# Copine 1 (CPNE1) in Chlorocebus sabaeus

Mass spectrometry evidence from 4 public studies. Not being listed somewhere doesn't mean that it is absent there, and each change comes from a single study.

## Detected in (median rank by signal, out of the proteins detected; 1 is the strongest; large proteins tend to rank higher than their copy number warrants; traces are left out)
COS-7 cells	rank 1100 of 7900 (1 study)
Vero E6 cells	rank 2300 of 5100 (2 studies, 2000 to 2700)
Vero E6 cells (Chlorocebus sabaeus with Severe acute respiratory syndrome coronavirus 2)	rank 2600 of 5300 (2 studies, 1900 to 3300)